**Sus scrofa Coagulation factor XI (F11)**

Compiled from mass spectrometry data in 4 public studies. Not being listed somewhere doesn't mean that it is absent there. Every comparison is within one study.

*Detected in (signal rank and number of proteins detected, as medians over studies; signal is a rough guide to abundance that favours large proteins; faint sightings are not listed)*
- blood plasma  rank 110 of 1000 (1 study)
- blood serum  rank 200 of 320 (1 study)
- granulosa cells  rank 1300 of 3100 (1 study)

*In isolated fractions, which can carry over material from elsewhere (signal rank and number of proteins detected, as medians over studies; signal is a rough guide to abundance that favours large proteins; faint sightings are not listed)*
- blood plasma, depleted of abundant proteins  rank 230 of 1100 (1 study)

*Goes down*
- blood plasma of female Yorkshire pigs depleted of abundant proteins, 36 h into the experiment | abdominal sepsis with early APRV vs sham laparotomy | 1.9x (n=4)